Popdc2 – Popeye domain containing 2 in Rattus norvegicus [Q6P722]

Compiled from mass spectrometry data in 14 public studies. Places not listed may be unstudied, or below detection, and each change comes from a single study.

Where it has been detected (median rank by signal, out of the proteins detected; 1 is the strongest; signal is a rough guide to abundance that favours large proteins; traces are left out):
atrial cardiomyocytes: #580 of 4400 (1 study)
heart left ventricle: #1000 of 3400 (3 studies, 920 to 2200)
heart: #1400 of 4600 (5 studies, 710 to 2000)
left ventricle: #1700 of 5400 (1 study)
right ventricle: #1800 of 5300 (1 study)
right atrium: #2000 of 5700 (1 study)
left atrium: #2000 of 5600 (1 study)
cardiomyocyte-neuron co-culture: #1500 of 2500 (1 study)
cardiomyocytes: #2600 of 4000 (3 studies, 1300 to 2700)

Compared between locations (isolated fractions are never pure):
cardiac fibroblasts vs cardiomyocytes, in Rattus norvegicus: quantified only in cardiomyocytes (n=3)
left atrium vs left ventricle, in heart tissue of rats: 1.5-fold lower (n=3)